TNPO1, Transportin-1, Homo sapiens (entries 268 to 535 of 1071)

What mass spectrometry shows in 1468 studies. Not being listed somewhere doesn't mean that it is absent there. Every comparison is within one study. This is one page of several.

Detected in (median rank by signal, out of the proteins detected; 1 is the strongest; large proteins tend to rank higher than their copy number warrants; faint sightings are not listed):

  PeTa cells  no. 550 of 3700 (1 study)
  intestinal epithelial cell monolayers  no. 680 of 5500 (1 study)
  bone marrow plasma cells  no. 650 of 4900 (2 studies, 520 to 770)
  PNT1A cells  no. 670 of 5300 (1 study)
  low-density neutrophils  no. 520 of 3200 (1 study)
  293T cells  no. 680 of 5400 (2 studies, 490 to 870)
  DKFZ-BT66 cells  no. 700 of 5700 (1 study)
  ventricular zone  no. 470 of 2600 (1 study)
  U251 cells  no. 680 of 5400 (3 studies, 420 to 1700)
  bone marrow stromal stem cells  no. 560 of 3700 (1 study)
  SK-MEL-147 cells  no. 840 of 8000 (1 study)
  HPNE cells  no. 660 of 4900 (1 study)
  iPSC-derived cardiomyocyte differentiation culture  no. 620 of 4400 (1 study)
  NB1 cells  no. 860 of 8300 (2 studies, 640 to 1100)
  NCI-H1650 cells  no. 550 of 3300 (1 study)
  MDA-MB-231 cells  no. 610 of 4100 (40 studies, middle half 480 to 740)
  Caco-2 cells (Homo sapiens with Severe acute respiratory syndrome coronavirus 2)  no. 670 of 5100 (4 studies, 520 to 800)
  Huh7 xenograft tumor (Homo sapiens with Mus musculus)  no. 630 of 4400 (1 study)
  astrocytes  no. 600 of 4000 (3 studies, 520 to 1400)
  KURAMOCHI cells  no. 680 of 5100 (1 study)
  Ishikawa cells  no. 700 of 5400 (2 studies, 470 to 920)
  MCF7 and T47D cells  no. 820 of 7400 (1 study)
  T47D cells  no. 630 of 4300 (8 studies, middle half 570 to 700)
  AsPC-1 cells  no. 610 of 4000 (3 studies, 210 to 680)
  enteroids  no. 770 of 6300 (1 study)
  THP-1 macrophages  no. 670 of 4800 (9 studies, middle half 570 to 910)
  craniopharyngioma  no. 580 of 3600 (1 study)
  A549 cells (Homo sapiens with Severe acute respiratory syndrome coronavirus 2)  no. 620 of 4100 (4 studies, 450 to 810)
  LP-1 cells  no. 880 of 8100 (1 study)
  placental villi (Homo sapiens with Zika virus)  no. 550 of 3200 (1 study)
  bronchoalveolar lavage fluid  no. 660 of 4600 (1 study)
  trophectoderm stem cells  no. 540 of 3000 (1 study)
  neural progenitor cells  no. 740 of 5700 (5 studies, 300 to 870)
  urothelial tumor cells  no. 600 of 3700 (1 study)
  293T cells (Homo sapiens with Severe acute respiratory syndrome coronavirus 2)  no. 860 of 7600 (1 study)
  midbrain organoids  no. 650 of 4400 (2 studies, 530 to 770)
  SW48 cells  no. 570 of 3400 (1 study)
  THP-1 cells  no. 660 of 4400 (20 studies, middle half 500 to 820)
  MAST109 cells  no. 920 of 8700 (1 study)
  RPE1 cells  no. 550 of 3000 (5 studies, 270 to 1100)
  NBL-S cells  no. 620 of 3900 (1 study)
  trophoblast stem cells  no. 720 of 5200 (2 studies, 310 to 1100)
  BT-474 cells  no. 760 of 5800 (4 studies, 590 to 960)
  IMR-90 cells  no. 860 of 7500 (1 study)
  Burkitt lymphoma tumor  no. 700 of 4900 (1 study)
  HPAF-II cells  no. 620 of 3800 (2 studies, 580 to 660)
  pancreatic duct-like organoids  no. 720 of 5200 (2 studies, 690 to 750)
  CD4+ CAR-T cells  no. 720 of 5100 (1 study)
  cancer cell lines  no. 840 of 6900 (2 studies, 480 to 1200)
  ARPE-19 cells  no. 820 of 6600 (2 studies, 620 to 1000)
  MM.1S cells  no. 760 of 5600 (8 studies, middle half 630 to 1100)
  HFF-1 cells (Homo sapiens with Human betaherpesvirus 5)  no. 720 of 5100 (1 study)
  HEK293A cells  no. 670 of 4400 (1 study)
  aortic smooth muscle cells  no. 740 of 5300 (1 study)
  HBEC3-KT cells  no. 690 of 4600 (1 study)
  coronary artery smooth muscle cells  no. 610 of 3600 (2 studies, 590 to 640)
  DKFZ-BT40 cells  no. 770 of 5600 (1 study)
  NCI-H838 cells  no. 570 of 3100 (1 study)
  skeletal muscle myotubes  no. 600 of 3400 (2 studies, 380 to 820)
  brown adipocytes  no. 560 of 3100 (1 study)
  SW480 cells  no. 820 of 6500 (9 studies, middle half 440 to 1000)
  HEL92.1.7 cells  no. 780 of 5800 (1 study)
  SET-2 cells  no. 790 of 5900 (1 study)
  BT12 cells  no. 500 of 2400 (1 study)
  22Rv1 cells  no. 730 of 5100 (9 studies, middle half 620 to 840)
  differentiated neural progenitor cells  no. 790 of 5900 (1 study)
  RPMI-8226 cells  no. 720 of 4900 (3 studies, 360 to 780)
  CD34+ hematopoietic stem/progenitor cells  no. 860 of 7000 (1 study)
  MFM223 and MDA-MB-231 cells  no. 860 of 6900 (1 study)
  SK-N-SH cells (Homo sapiens with Japanese encephalitis virus)  no. 580 of 3200 (1 study)
  NCI-H1975 cells  no. 770 of 5500 (2 studies, 620 to 910)
  NLF cells  no. 620 of 3600 (1 study)
  high-grade glioma  no. 610 of 3500 (2 studies, 530 to 690)
  T cells  no. 640 of 3700 (7 studies, 64 to 850)
  AC16 cells  no. 840 of 6500 (2 studies, 770 to 910)
  stem cell-derived cardiomyocyte aggregates  no. 660 of 4000 (1 study)
  SK-N-SH cells (Homo sapiens with West Nile virus)  no. 590 of 3200 (1 study)
  telencephalic organoids  no. 800 of 5900 (1 study)
  CD4+ T cells  no. 750 of 5200 (4 studies, 670 to 1200)
  patient-derived glioblastoma cells  no. 670 of 4100 (1 study)
  NCI-H1568 cells  no. 890 of 7200 (1 study)
  BJ fibroblasts  no. 520 of 2500 (1 study)
  SNU-423 cells  no. 850 of 6600 (1 study)
  GP2d cells  no. 830 of 6200 (1 study)
  H441 cells  no. 920 of 7600 (3 studies, 890 to 1500)
  hippocampal graft (Homo sapiens with Mus musculus)  no. 930 of 7600 (1 study)
  peripheral blood leukocytes  no. 680 of 4100 (1 study)
  SK-MEL-28 cells  no. 890 of 7000 (2 studies, 860 to 910)
  LNCaP cells  no. 750 of 5000 (8 studies, middle half 680 to 990)
  SK-OV-3 cells  no. 700 of 4400 (4 studies, 290 to 1200)
  RCC4 cells  no. 850 of 6300 (1 study)
  iPSC-derived cardiomyocytes  no. 720 of 4600 (8 studies, middle half 690 to 800)
  HaCaT cells  no. 670 of 3900 (7 studies, 360 to 1400)
  SUIT-2 cells  no. 510 of 2300 (2 studies, 440 to 590)
  U937 cells  no. 790 of 5400 (6 studies, 300 to 2400)
  SNU-475 cells  no. 340 of 1000 (1 study)
  Calu-3 cells (Homo sapiens with Severe acute respiratory syndrome coronavirus 2)  no. 920 of 7400 (4 studies, 580 to 1200)
  U1 cells (Homo sapiens with Human immunodeficiency virus 1)  no. 860 of 6400 (1 study)
  HPAC cells  no. 530 of 2400 (3 studies, 320 to 550)
  Caki-2 cells  no. 490 of 2100 (2 studies, 440 to 540)
  peripheral blood mononuclear cells  no. 830 of 5900 (5 studies, 570 to 1300)
  umbilical vein endothelial cells  no. 690 of 4100 (6 studies, 410 to 890)
  bone marrow stromal cells  no. 570 of 2800 (2 studies, 560 to 590)
  neuroblastoma cells  no. 560 of 2700 (2 studies, 390 to 730)
  adipocytes  no. 660 of 3700 (2 studies, 640 to 690)
  SK-N-SH cells  no. 620 of 3300 (1 study)
  peripheral blood leukemia cells  no. 820 of 5600 (3 studies, 760 to 890)
  hepatocyte-like cells  no. 620 of 3300 (1 study)
  OPM-2 cells  no. 980 of 8100 (1 study)
  A431 cells  no. 860 of 6200 (4 studies, 610 to 1000)
  KBM-7 cells  no. 950 of 7500 (1 study)
  iPSC-derived astrocytes  no. 900 of 6800 (4 studies, 180 to 1100)
  786-O cells  no. 440 of 1600 (3 studies, 290 to 760)
  ACHN cells  no. 650 of 3400 (1 study)
  skin fibroblasts  no. 690 of 3900 (10 studies, middle half 590 to 960)
  SU.86.86 cells  no. 980 of 7900 (1 study)
  2102Ep cells  no. 630 of 3200 (1 study)
  CD8+ CAR-T cells  no. 890 of 6400 (1 study)
  mesenchymal stem cells  no. 780 of 4800 (4 studies, 590 to 940)
  fibroblasts (Homo sapiens with Human betaherpesvirus 5)  no. 930 of 6900 (1 study)
  MEG-01 cells  no. 960 of 7300 (2 studies, 650 to 1300)
  monocyte-derived mature dendritic cells  no. 700 of 3900 (1 study)
  Caco-2 cells  no. 760 of 4500 (7 studies, 330 to 1300)
  SW480 and SW620 cells  no. 680 of 3700 (1 study)
  ovarian clear cell carcinoma cells  no. 880 of 6100 (1 study)
  bronchial epithelial cells (Homo sapiens with Severe acute respiratory syndrome-related coronavirus)  no. 830 of 5400 (1 study)
  CD34+ bone marrow cells  no. 720 of 4100 (1 study)
  cortical plate  no. 570 of 2600 (1 study)
  HT-29 cells  no. 960 of 7100 (6 studies, 640 to 2300)
  HFF-1 cells (Homo sapiens with Monkeypox virus)  no. 620 of 3000 (1 study)
  MCF10A cells  no. 760 of 4500 (10 studies, middle half 610 to 1000)
  Hs 578T cells  no. 850 of 5600 (2 studies, 690 to 1000)
  HL-60 cells  no. 770 of 4600 (6 studies, 430 to 1100)
  COR-L24 cells  no. 1000 of 8500 (1 study)
  gingival fibroblasts (Homo sapiens with Human alphaherpesvirus 1)  no. 820 of 5200 (1 study)
  ChiPS4 cells  no. 710 of 3900 (1 study)
  monocyte-derived mature dendritic cells (Homo sapiens with Human alphaherpesvirus 1)  no. 710 of 3900 (1 study)
  bronchial epithelial cells (Homo sapiens with Severe acute respiratory syndrome coronavirus 2)  no. 830 of 5400 (1 study)
  RT-112 cells  no. 580 of 2600 (2 studies, 470 to 690)
  mammary epithelial and breast cancer cell lines  no. 750 of 4300 (1 study)
  myoblasts  no. 600 of 2700 (2 studies, 550 to 650)
  LOUCY cells  no. 700 of 3600 (1 study)
  ovarian tumor  no. 990 of 7300 (3 studies, 740 to 1400)
  NB4 cells  no. 810 of 4900 (2 studies, 700 to 930)
  monocyte-derived mature dendritic cells (Homo sapiens with Human alphaherpesvirus 2)  no. 720 of 3900 (1 study)
  HD-MB03 cells  no. 770 of 4300 (2 studies, 760 to 770)
  giant cell tumor of bone cells  no. 980 of 7000 (1 study)
  SeAx cells  no. 690 of 3500 (1 study)
  C-33 A cells  no. 430 of 1400 (1 study)
  HCC827 cells  no. 780 of 4500 (2 studies, 640 to 920)
  iris  no. 620 of 2800 (1 study)
  THP-1 cells (Homo sapiens with Mycobacterium marinum)  no. 650 of 3100 (1 study)
  Hs 766T cells  no. 580 of 2400 (2 studies, 510 to 650)
  AGS cells  no. 860 of 5300 (3 studies, 840 to 880)
  esophagus  no. 730 of 3800 (4 studies, 210 to 1200)
  gastric cancer cell lines  no. 1000 of 7500 (1 study)
  iPSC-derived podocytes  no. 690 of 3400 (1 study)
  paraganglioma  no. 700 of 3500 (1 study)
  Capan-2 cells  no. 580 of 2400 (3 studies, 550 to 720)
  PC-3 and PC-3M cells  no. 610 of 2600 (1 study)
  dermal fibroblasts  no. 870 of 5300 (10 studies, middle half 720 to 1100)
  myoblasts (Homo sapiens with Zika virus)  no. 690 of 3300 (1 study)
  pluripotent stem cell-derived neurons  no. 770 of 4100 (1 study)
  coronary artery endothelial cells  no. 760 of 3900 (4 studies, 410 to 2200)
  KM12SM cells  no. 990 of 6700 (1 study)
  mature monocyte-derived dendritic cells  no. 750 of 3800 (1 study)
  HFF-1 cells  no. 840 of 4700 (4 studies, 570 to 950)
  OMM2.5 cells  no. 710 of 3400 (1 study)
  peripheral blood AML blasts  no. 910 of 5500 (1 study)
  GSC456 glioblastoma stem cells  no. 1000 of 7000 (1 study)
  HPB-ALL cells  no. 700 of 3200 (1 study)
  colon organoids  no. 710 of 3300 (3 studies, 660 to 1100)
  MOLT-16 cells  no. 710 of 3400 (1 study)
  SK-N-BE(2)-C cells  no. 840 of 4700 (1 study)
  H1944 cells  no. 640 of 2700 (1 study)
  urothelial tumoroids  no. 760 of 3800 (1 study)
  Huh7 cells  no. 1000 of 6500 (14 studies, middle half 720 to 1300)
  Expi293F cells  no. 720 of 3400 (1 study)
  kidney tubules  no. 870 of 5000 (1 study)
  iPSC-derived cortical neurons  no. 920 of 5500 (2 studies, 530 to 1300)
  RPTEC/TERT1 cells  no. 720 of 3300 (2 studies, 660 to 780)
  SF188 cells  no. 650 of 2800 (1 study)
  iPSC-derived endothelial cells  no. 1000 of 6700 (1 study)
  intracellular in epithelial cells (Pseudomonas aeruginosa with Homo sapiens)  no. 810 of 4200 (1 study)
  NCI-H23 cells  no. 920 of 5400 (2 studies, 410 to 1400)
  mature monocyte-derived dendritic cells (Homo sapiens with human herpesvirus 1)  no. 770 of 3800 (1 study)
  KARPAS-45 cells  no. 730 of 3400 (1 study)
  PEER cells  no. 730 of 3400 (1 study)
  MCF-7 cells  no. 820 of 4200 (35 studies, middle half 690 to 1100)
  SU-DIPGXIII cells  no. 640 of 2600 (1 study)
  QH cells  no. 750 of 3500 (1 study)
  Calu-3 cells  no. 1100 of 7400 (2 studies, 930 to 1300)
  kidney tubulointerstitium  no. 1000 of 6800 (1 study)
  stem cell-derived islets  no. 870 of 4700 (1 study)
  HPDE cells  no. 640 of 2500 (1 study)
  OVCAR-8 cells  no. 990 of 6000 (3 studies, 420 to 1100)
  NT2 cells  no. 1000 of 6100 (2 studies, 950 to 1000)
  ReN-derived astrocytes  no. 620 of 2300 (1 study)
  CCRF-CEM cells  no. 780 of 3600 (1 study)
  Hep3B2.1-7 cells  no. 1100 of 6600 (1 study)
  KGN cells  no. 830 of 4100 (3 studies, 540 to 1100)
  OV231 cells  no. 1100 of 7200 (1 study)
  Caki-1 cells  no. 610 of 2200 (3 studies, 490 to 740)
  EA.hy926 cells  no. 1200 of 7900 (2 studies, 760 to 1600)
  LGG275 astrocytoma cells  no. 950 of 5300 (1 study)
  pheochromocytoma cells  no. 790 of 3600 (1 study)
  KM12C cells  no. 1100 of 6800 (1 study)
  chronic lymphocytic leukemia cells  no. 810 of 3800 (3 studies, 540 to 1100)
  P12-ICHIKAWA cells  no. 760 of 3300 (1 study)
  activated CD4+ T cells  no. 770 of 3400 (1 study)
  T-ALL cells  no. 910 of 4800 (2 studies, 650 to 1200)
  low-grade serous ovarian carcinoma cell lines  no. 970 of 5500 (1 study)
  TT cells  no. 1200 of 8100 (1 study)
  IMR-32 cells  no. 740 of 3200 (1 study)
  H292 cells  no. 540 of 1700 (1 study)
  double-positive cells  no. 1000 of 5800 (1 study)
  LN-18 cells  no. 640 of 2300 (1 study)
  CFPAC-1 cells  no. 630 of 2200 (2 studies, 490 to 760)
  LS174T cells  no. 920 of 4700 (2 studies, 570 to 1300)
  N/TERT-1 keratinocytes  no. 1100 of 6900 (1 study)
  JSQ-3 cells  no. 770 of 3300 (1 study)
  SUIT-2.028 cells  no. 560 of 1700 (1 study)
  granulosa cells  no. 850 of 4000 (4 studies, 510 to 1400)
  NCI-H660 cells  no. 1300 of 9500 (1 study)
  olfactory neuroepithelial cells  no. 740 of 2900 (1 study)
  Huh7 cells (Homo sapiens with Zika virus)  no. 580 of 1800 (1 study)
  iPSC-derived macrophages  no. 920 of 4500 (4 studies, 770 to 1100)
  ALL-SIL cells  no. 790 of 3300 (1 study)
  HepG2 cells  no. 1000 of 5800 (21 studies, middle half 770 to 1500)
  A431/CCKBR cells  no. 820 of 3500 (1 study)
  colon cancer cells  no. 1100 of 6100 (1 study)
  SGBS preadipocytes  no. 710 of 2600 (1 study)
  tumor interstitial fluid  no. 660 of 2200 (1 study)
  neuroepithelial stem cells  no. 790 of 3200 (1 study)
  bone marrow mesenchymal stromal cells  no. 970 of 4800 (2 studies, 630 to 1300)
  pancreatic cancer cell lines  no. 820 of 3500 (1 study)
  skeletal muscle organoids  no. 420 of 920 (1 study)
  jejunal enteroids  no. 1100 of 6700 (1 study)
  HEK293T cells (Homo sapiens with Severe acute respiratory syndrome coronavirus 2)  no. 1000 of 5200 (1 study)
  meningioma  no. 650 of 2100 (1 study)
  synovial fibroblasts  no. 890 of 4100 (2 studies, 550 to 1200)
  articular chondrocytes  no. 1200 of 7200 (1 study)
  epithelial cells  no. 750 of 2900 (1 study)
  dentate gyrus  no. 980 of 4900 (1 study)
  U-87 MG cells  no. 1000 of 5200 (4 studies, 560 to 1300)
  thymus  no. 780 of 3100 (1 study)
  OCI-AML3 cells  no. 930 of 4300 (3 studies, 570 to 1900)
  podocytes  no. 730 of 2700 (2 studies, 560 to 890)
  C3A cells  no. 830 of 3400 (1 study)
  cytotrophoblast progenitor cells  no. 760 of 2900 (1 study)
  ovarian carcinoma  no. 940 of 4400 (1 study)
  patient-derived tumoroids  no. 1200 of 6600 (1 study)
  placental villi  no. 810 of 3200 (1 study)
  melanoma  no. 1200 of 7300 (3 studies, 770 to 1900)
  pericytes  no. 1100 of 6500 (1 study)
  pancreatic cancer cells  no. 1100 of 6300 (3 studies, 560 to 1400)
  2-cell embryo  no. 1100 of 6100 (1 study)
  HFE cells  no. 580 of 1700 (1 study)
  UMRC-2 cells  no. 700 of 2400 (1 study)
  BEAS-2B cells  no. 720 of 2500 (3 studies, 630 to 730)
  HFE145 cells  no. 700 of 2400 (1 study)
  epidermal keratinocytes  no. 780 of 2900 (3 studies, 410 to 1700)
  keratinocytes  no. 920 of 4100 (6 studies, 510 to 1200)
  WI-38 cells  no. 720 of 2500 (1 study)
  BE(2)-C cells  no. 1100 of 5400 (2 studies, 910 to 1200)
  prostate tumor xenograft  no. 560 of 1500 (1 study)
  C1R cells  no. 680 of 2200 (1 study)
  induced hepatocytes  no. 1100 of 5900 (1 study)